# Early growth response protein 3 (EGR3) in Homo sapiens

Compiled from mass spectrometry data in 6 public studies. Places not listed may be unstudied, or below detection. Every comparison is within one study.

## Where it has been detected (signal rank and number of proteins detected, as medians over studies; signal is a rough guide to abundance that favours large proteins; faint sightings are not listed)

* MCF7 cells [no. 5400 of 8300 (3 studies, 4600 to 5700)]

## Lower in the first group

* tamoxifen-resistant (TAMR) vs parental, both serum-starved and unstimulated, in human MCF7 breast cancer cells: quantified only in parental 0 min (n=3)
* long-term estrogen-deprived (LTED) cells in their own estrogen-free medium vs parental cells in normal medium, in human MCF7 breast cancer cells: quantified only in parental (n=3)
* tamoxifen-resistant (TAMR) cells with 4-hydroxytamoxifen vs parental cells in normal medium, in human MCF7 breast cancer cells: quantified only in parental (n=3)
* long-term estrogen deprivation vs parental regular medium, in human MCF7 breast cancer cells: 19x (n=3)
* JNJ-64619178 plus indisulam (96 h) vs DMSO, in human PSN1 pancreatic cancer cells: 1.7x (n=8)

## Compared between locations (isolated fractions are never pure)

* nucleus vs cytosol, resting cells, in Homo sapiens CD4+ T cells: 6x higher (n=3)